## Ent-kaur-16-ene synthase, chloroplastic (GA2) in Arabidopsis thaliana

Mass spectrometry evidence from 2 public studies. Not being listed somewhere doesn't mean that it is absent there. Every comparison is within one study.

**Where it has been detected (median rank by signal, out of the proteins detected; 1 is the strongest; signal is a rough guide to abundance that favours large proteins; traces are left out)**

* seed  rank 2200 of 7800 (1 study)

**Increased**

* Arabidopsis thaliana plants; nitrogen starvation vs control with nitrogen, in atg5 knockout: 4.1x (n=4)
* Arabidopsis thaliana plants; nitrogen starvation vs control with nitrogen, in atg7 knockout: 3x (n=4)
* Arabidopsis thaliana plants; nitrogen starvation vs control with nitrogen, in atg8 nine-gene mutant: 2.7x (n=4)